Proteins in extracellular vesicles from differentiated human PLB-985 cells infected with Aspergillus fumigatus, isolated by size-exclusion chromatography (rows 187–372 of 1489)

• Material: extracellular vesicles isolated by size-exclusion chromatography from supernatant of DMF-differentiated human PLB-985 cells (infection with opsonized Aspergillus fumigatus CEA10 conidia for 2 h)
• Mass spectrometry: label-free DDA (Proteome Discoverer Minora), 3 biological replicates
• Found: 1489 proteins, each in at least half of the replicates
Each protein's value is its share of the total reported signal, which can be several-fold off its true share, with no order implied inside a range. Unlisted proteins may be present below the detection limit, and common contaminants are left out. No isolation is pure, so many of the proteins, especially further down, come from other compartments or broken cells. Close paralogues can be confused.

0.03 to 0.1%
ACSL4 (Long-chain-fatty-acid--CoA ligase 4) [O60488]: usual location: mitochondrion and peroxisome; ACTB (Actin, cytoplasmic 1) [A0A2R8Y793]; ACTN1 (Alpha-actinin-1) [P12814]: usual location: cytoplasm and cytoskeleton; ALDOC (Fructose-bisphosphate aldolase C) [P09972]; ANXA7 (Annexin A7) [P20073]; AP2M1 (AP-2 complex subunit mu) [Q96CW1]: usual location: cell membrane and membrane; APEH (Acylamino-acid-releasing enzyme) [P13798]: usual location: cytoplasm; ARF3 (ADP-ribosylation factor 3) [P61204]: usual location: Golgi and cytoplasm; ATP2B4 (Plasma membrane calcium-transporting ATPase 4) [P23634]: usual location: cell membrane and cell projection; ATP5F1B (ATP synthase F(1) complex subunit beta, mitochondrial) [P06576]: usual location: mitochondrion; ATP5F1C (ATP synthase F(1) complex subunit gamma, mitochondrial) [P36542]: usual location: mitochondrion; ATP6V1A (V-type proton ATPase catalytic subunit A) [P38606]: usual location: cytoplasm and cytosol; B2M (Beta-2-microglobulin) [P61769]: usual location: secreted and cell surface; BLMH (Bleomycin hydrolase) [Q13867]: usual location: cytoplasm and cytoplasmic granule; BST1 (ADP-ribosyl cyclase/cyclic ADP-ribose hydrolase 2) [Q10588]: usual location: cell membrane; C5AR1 (C5a anaphylatoxin chemotactic receptor 1) [P21730]: usual location: cell membrane and cytoplasmic vesicle; CAPZA1 (F-actin-capping protein subunit alpha-1) [P52907]: usual location: cytoplasm and cytoskeleton; CD33 (Myeloid cell surface antigen CD33) [P20138]: usual location: cell membrane and peroxisome; CD63 (Tetraspanin) [F8VWK8]; CTSG (Cathepsin G) [P08311]: usual location: cell membrane and cytoplasmic granule; CTSZ (Cathepsin Z) [Q9UBR2]: usual location: lysosome; CYBB (NADPH oxidase 2) [P04839]: usual location: cell membrane; DNAJA2 (DnaJ homolog subfamily A member 2) [O60884]: usual location: membrane; EEF1G (Elongation factor 1-gamma) [P26641]; ESD (S-formylglutathione hydrolase) [U3KQT1]; F11R (Junctional adhesion molecule A) [Q9Y624]: usual location: cell junction and tight junction; FCER1G (High affinity immunoglobulin epsilon receptor subunit gamma) [P30273]: usual location: cell membrane; FDPS (Farnesyl pyrophosphate synthase) [P14324]: usual location: cytoplasm.
FTH1 (Ferritin heavy chain) [P02794]: usual location: cytoplasm and lysosome; GNA13 (Guanine nucleotide-binding protein subunit alpha-13) [Q14344]: usual location: cell membrane and melanosome; GNAI3 (Guanine nucleotide-binding protein G(i) subunit alpha-3) [P08754]: usual location: cytoplasm and cell membrane; GRB2 (Growth factor receptor-bound protein 2) [P62993]: usual location: nucleus and cytoplasm; GRK6 (G protein-coupled receptor kinase 6) [P43250]: usual location: membrane; GSTO1 (Glutathione S-transferase omega-1) [P78417]: usual location: cytoplasm and cytosol; GYS1 (Glycogen [starch] synthase, muscle) [P13807]; H1-4 (Histone H1.4) [P10412]: usual location: nucleus and chromosome; HADH (Hydroxyacyl-coenzyme A dehydrogenase, mitochondrial) [Q16836]: usual location: mitochondrion; HLA-A (HLA class I histocompatibility antigen, A alpha chain) [P04439]: usual location: cell membrane and endoplasmic reticulum; HLA-B (HLA class I histocompatibility antigen, B alpha chain) [P01889]: usual location: cell membrane and endoplasmic reticulum; HNRNPC (Heterogeneous nuclear ribonucleoproteins C1/C2) [B4DY08]; HNRNPU (Heterogeneous nuclear ribonucleoprotein U) [Q00839]: usual location: nucleus and chromosome; HSPA9 (Stress-70 protein, mitochondrial) [A0A7I2V2G2]; HSPE1 (10 kDa heat shock protein, mitochondrial) [P61604]: usual location: mitochondrion; IGF2R (Cation-independent mannose-6-phosphate receptor) [P11717]: usual location: Golgi and endosome membrane; IST1 (IST1 homolog) [P53990]: usual location: cytoplasmic vesicle and cytoplasm; ITGA4 (Integrin alpha-4) [P13612]: usual location: membrane; ITGA5 (Integrin alpha-5) [P08648]: usual location: cell membrane and cell junction; ITGA6 (Integrin alpha-6) [P23229]: usual location: cell membrane; KOW (KOW domain-containing protein) [J3QQQ9]; LYZ (Lysozyme C) [P61626]: usual location: secreted; M6PR (Cation-dependent mannose-6-phosphate receptor) [P20645]: usual location: lysosome; MAN2B1 (Lysosomal alpha-mannosidase) [O00754]: usual location: lysosome; MDH2 (Malate dehydrogenase, mitochondrial) [P40926]: usual location: mitochondrion; MNDA (Myeloid cell nuclear differentiation antigen) [P41218]: usual location: nucleus and cytoplasm; MYO1F (Unconventional myosin-If) [O00160]; NAMPT (Nicotinamide phosphoribosyltransferase) [P43490]: usual location: nucleus and cytoplasm.
NCL (Nucleolin) [P19338]: usual location: nucleus and nucleolus; NPM1 (Nucleophosmin) [A0A7I2V5S2]; OLA1 (Obg-like ATPase 1) [Q9NTK5]: usual location: cytoplasm and nucleus; PACSIN2 (Protein kinase C and casein kinase substrate in neurons protein 2) [Q9UNF0]: usual location: cytoplasm and cytoskeleton; PARK7 (Parkinson disease protein 7) [Q99497]: usual location: cell membrane and cytoplasm; PDIA4 (Protein disulfide-isomerase A4) [P13667]: usual location: endoplasmic reticulum and melanosome; PEBP1 (Phosphatidylethanolamine-binding protein 1) [P30086]: usual location: cytoplasm; PECAM1 (Platelet endothelial cell adhesion molecule) [P16284]: usual location: cell membrane and membrane raft; PKN1 (Serine/threonine-protein kinase N1) [Q16512]: usual location: cytoplasm and nucleus; PNP (Purine nucleoside phosphorylase) [P00491]: usual location: cytoplasm; PRC1 (Protein regulator of cytokinesis 1) [O43663]: usual location: nucleus and cytoplasm; PSMA1 (Proteasome subunit alpha type-1) [P25786]: usual location: cytoplasm and nucleus; PSMA4 (Proteasome subunit alpha type-4) [P25789]: usual location: cytoplasm and nucleus; PSMA5 (Proteasome subunit alpha type-5) [P28066]: usual location: cytoplasm and nucleus; PSMA7 (Proteasome subunit alpha type-7) [O14818]: usual location: cytoplasm and nucleus; PSMB1 (Proteasome subunit beta type-1) [P20618]: usual location: cytoplasm and nucleus; PTPRJ (Receptor-type tyrosine-protein phosphatase eta) [Q12913]: usual location: cell membrane and cell projection; QARS1 (Glutaminyl-tRNA synthetase) [A0A1B0GVU9]; RAB10 (Ras-related protein Rab-10) [P61026]: usual location: cytoplasmic vesicle membrane and Golgi; RAB11B (Ras-related protein Rab-11B) [Q15907]: usual location: recycling endosome membrane and cytoplasmic vesicle; RAB27A (Ras-related protein Rab-27A) [P51159]: usual location: membrane and melanosome; RALB (Ras-related protein Ral-B) [P11234]: usual location: cell membrane and midbody; RAN (GTP-binding nuclear protein Ran) [B5MDF5]; RDX (Radixin) [A0A2R8Y5S7]; RPL12 (Large ribosomal subunit protein uL11) [P30050]: usual location: cytoplasm; RPL19 (60S ribosomal protein L19) [A0A7I2YQG2]; RPL27A (60S ribosomal protein L27a) [E9PLL6]; RPL32 (60S ribosomal protein L32) [D3YTB1].
RPL36 (Large ribosomal subunit protein eL36) [Q9Y3U8]: usual location: cytoplasm and cytosol; RPS11 (Small ribosomal subunit protein uS17) [P62280]: usual location: cytoplasm and nucleus; RPS18 (Small ribosomal subunit protein uS13) [P62269]: usual location: cytoplasm; RPS2 (Small ribosomal subunit protein uS5) [P15880]: usual location: cytoplasm and nucleus; RPS25 (Small ribosomal subunit protein eS25) [P62851]: usual location: cytoplasm; RPS3A (Small ribosomal subunit protein eS1) [P61247]: usual location: cytoplasm and nucleus; RPS8 (Small ribosomal subunit protein eS8) [P62241]: usual location: cytoplasm and membrane; RTN3 (Reticulon-3) [O95197]: usual location: endoplasmic reticulum and Golgi; S100A11 (Protein S100-A11) [P31949]: usual location: cytoplasm and nucleus; SELPLG (P-selectin glycoprotein ligand 1) [Q14242]: usual location: membrane; SLC1A5 (Neutral amino acid transporter B(0)) [Q15758]: usual location: cell membrane and melanosome; SLC2A3 (Solute carrier family 2, facilitated glucose transporter member 3) [P11169]: usual location: cell membrane and perikaryon; SMPDL3B (Acid sphingomyelinase-like phosphodiesterase 3b) [Q92485]: usual location: secreted and cell membrane; SPTAN1 (Spectrin alpha chain, non-erythrocytic 1) [Q13813]: usual location: cytoplasm and cytoskeleton; SRI (Sorcin) [P30626]: usual location: cytoplasm and sarcoplasmic reticulum membrane; TFRC (Transferrin receptor protein 1) [P02786]: usual location: cell membrane and melanosome; TPM3 (Tropomyosin alpha-3 chain) [P06753]: usual location: cytoplasm and cytoskeleton; TUBB4B (Tubulin beta-4B chain) [P68371]: usual location: cytoplasm and cytoskeleton; UBA1 (Ubiquitin-like modifier-activating enzyme 1) [P22314]: usual location: cytoplasm and mitochondrion; VAMP8 (Vesicle-associated membrane protein 8) [Q9BV40]: usual location: lysosome and early endosome membrane; VCL (Vinculin) [P18206]: usual location: cell membrane and cell junction; YWHAB (14-3-3 protein beta/alpha) [P31946]: usual location: cytoplasm and melanosome; YWHAE (14-3-3 protein epsilon) [P62258]: usual location: nucleus and cytoplasm; YWHAG (14-3-3 protein gamma) [P61981]: usual location: cytoplasm and cytosol; YWHAH (14-3-3 protein eta) [Q04917].

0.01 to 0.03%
ABI1 (Abl interactor 1) [Q8IZP0]: usual location: cytoplasm and nucleus; AFUA_1G12170 (Elongation factor Tu) [E9RD31] from Aspergillus fumigatus; ALDH16A1 (Aldehyde dehydrogenase family 16 member A1) [Q8IZ83]; ARHGAP17 (Rho GTPase-activating protein 17) [Q68EM7]: usual location: membrane and cytoplasm; ARHGDIA (Rho GDP-dissociation inhibitor 1) [P52565]: usual location: cytoplasm; ARPC5 (Actin-related protein 2/3 complex subunit 5) [O15511]: usual location: cytoplasm and cytoskeleton; ARRDC1 (Arrestin domain-containing protein 1) [Q8N5I2]: usual location: cell membrane; ATIC (Bifunctional purine biosynthesis protein ATIC) [P31939]: usual location: cytoplasm and cytosol; ATP5F1A (ATP synthase F(1) complex subunit alpha, mitochondrial) [P25705]: usual location: mitochondrion and cell membrane; AZU1 (Azurocidin) [P20160]: usual location: cytoplasmic granule membrane; CAPG (Macrophage-capping protein) [P40121]: usual location: nucleus and cytoplasm; CD48 (CD48 antigen) [P09326]: usual location: cell membrane and membrane raft; CD81 (Tetraspanin) [E9PRJ8]; CHI3L1 (Chitinase-3-like protein 1) [P36222]: usual location: secreted and extracellular space; CHMP2A (Charged multivesicular body protein 2a) [O43633]: usual location: late endosome membrane and nucleus; CNP (2',3'-cyclic-nucleotide 3'-phosphodiesterase) [P09543]: usual location: membrane and melanosome; CR1 (Complement receptor type 1) [Q5SR44]; CYFIP2 (Cytoplasmic FMR1-interacting protein) [E7EVJ5]; DARS1 (Aspartate--tRNA ligase, cytoplasmic) [P14868]: usual location: cytoplasm and cytosol; DIAPH1 (Protein diaphanous homolog 1) [O60610]: usual location: cell membrane and cell projection; DPP7 (Dipeptidyl peptidase 2) [Q9UHL4]: usual location: lysosome and cytoplasmic vesicle; FABP5 (Fatty acid-binding protein 5) [Q01469]: usual location: cytoplasm and nucleus.
FKBP1A (Peptidyl-prolyl cis-trans isomerase FKBP1A) [P62942]: usual location: cytoplasm and cytosol; FMNL1 (Formin-like protein 1) [O95466]: usual location: cytoplasm and cell membrane; GCA (Grancalcin) [P28676]: usual location: cytoplasm and cytoplasmic granule membrane; GNB2 (Guanine nucleotide-binding protein G(I)/G(S)/G(T) subunit beta-2) [P62879]: usual location: cytoplasm and perinuclear region; GNG2 (Guanine nucleotide-binding protein G(I)/G(S)/G(O) subunit gamma-2) [P59768]: usual location: cell membrane; HEXB (Beta-hexosaminidase subunit beta) [P07686]: usual location: lysosome and cytoplasmic vesicle; HNRNPA2B1 (Heterogeneous nuclear ribonucleoproteins A2/B1) [A0A7I2V323]; HVCN1 (Voltage-gated hydrogen channel 1) [Q96D96]: usual location: cell membrane and apical cell membrane; IARS1 (Isoleucyl-tRNA synthetase) [J3KR24]; KCNAB2 (Voltage-gated potassium channel subunit beta-2) [Q13303]: usual location: cytoplasm and membrane; KPNB1 (Importin subunit beta-1) [Q14974]: usual location: cytoplasm and nucleus; LAMP2 (Lysosome-associated membrane glycoprotein 2) [P13473]: usual location: lysosome and endosome membrane; LMAN2 (Vesicular integral-membrane protein VIP36) [Q12907]: usual location: endoplasmic reticulum and Golgi; MIF (Macrophage migration inhibitory factor) [P14174]: usual location: secreted and cytoplasm; NCF1 (Neutrophil cytosol factor 1) [P14598]: usual location: cytoplasm and cytosol; NCF4 (Neutrophil cytosol factor 4) [Q15080]: usual location: cytoplasm and cytosol; NSF (Vesicle-fusing ATPase) [P46459]: usual location: cytoplasm; OSTF1 (Osteoclast-stimulating factor 1) [Q92882]: usual location: cytoplasm; PA2G4 (Proliferation-associated protein 2G4) [Q9UQ80]: usual location: cytoplasm and nucleus; PAICS (Bifunctional phosphoribosylaminoimidazole carboxylase/phosphoribosylaminoimidazole succinocarboxamide synthetase) [P22234]; PDIA6 (Protein disulfide-isomerase A6) [Q15084]: usual location: endoplasmic reticulum and cell membrane; PLP2 (Proteolipid protein 2) [Q04941]: usual location: membrane.
PLXNB2 (Plexin-B2) [O15031]: usual location: cell membrane; PRDX6 (Peroxiredoxin-6) [P30041]: usual location: cytoplasm and lysosome; PSMA3 (Proteasome subunit alpha type-3) [P25788]: usual location: cytoplasm and nucleus; PSMA6 (Proteasome subunit alpha type-6) [P60900]: usual location: cytoplasm and nucleus; PSMB4 (Proteasome subunit beta type-4) [P28070]: usual location: cytoplasm and nucleus; RAC1 (Ras-related C3 botulinum toxin substrate 1) [P63000]: usual location: cell membrane and melanosome; RAP1A (Ras-related protein Rap-1A) [P62834]: usual location: cell membrane and cytoplasm; RAP1B (Ras-related protein Rap-1b) [P61224]: usual location: cell membrane and cytoplasm; RARS1 (Arginine--tRNA ligase, cytoplasmic) [P54136]: usual location: cytoplasm and cytosol; RASA3 (Ras GTPase-activating protein 3) [Q14644]: usual location: cell membrane; RPL17 (60S ribosomal protein L17) [J3KRX5]; RPL28 (60S ribosomal protein L28) [H0YKD8]; RPL29 (60S ribosomal protein L29) [A0A3B3ITT5]; RPL30 (60S ribosomal protein L30) [E5RI99]; RPL31 (60S ribosomal protein L31) [H7C2W9]; RPS13 (Small ribosomal subunit protein uS15) [P62277]: usual location: cytoplasm and nucleus; SLC16A1 (Monocarboxylate transporter 1) [P53985]: usual location: cell membrane and basolateral cell membrane; SNRNP200 (U5 small nuclear ribonucleoprotein 200 kDa helicase) [O75643]: usual location: nucleus; SNTB1 (Beta-1-syntrophin) [Q13884]: usual location: cell membrane and sarcolemma; SPTBN1 (Spectrin beta chain, non-erythrocytic 1) [Q01082]: usual location: cytoplasm and cytoskeleton; SSB (Lupus La protein) [P05455]: usual location: nucleus; SSBP1 (Single-stranded DNA-binding protein, mitochondrial) [Q04837]: usual location: mitochondrion.
STX4 (Syntaxin-4) [Q12846]: usual location: cell membrane and cell projection; STXBP3 (Syntaxin-binding protein 3) [O00186]: usual location: cytoplasm and cytosol; TARS1 (Threonine--tRNA ligase 1, cytoplasmic) [P26639]: usual location: cytoplasm; TMC6 (Transmembrane channel-like protein 6) [Q7Z403]: usual location: endoplasmic reticulum and Golgi; TMC8 (Transmembrane channel-like protein 8) [Q8IU68]: usual location: endoplasmic reticulum and Golgi; TMEM30A (Cell cycle control protein 50A) [Q9NV96]: usual location: membrane and cell membrane; TSG101 (Tumor susceptibility gene 101 protein) [F5H442]; TSPAN14 (Tetraspanin-14) [Q8NG11]: usual location: cell membrane; WASF2 (Actin-binding protein WASF2) [Q9Y6W5]: usual location: cytoplasm and cytoskeleton; YBX1 (Y-box-binding protein 1) [H0Y449]; YWHAQ (14-3-3 protein theta) [P27348]: usual location: cytoplasm.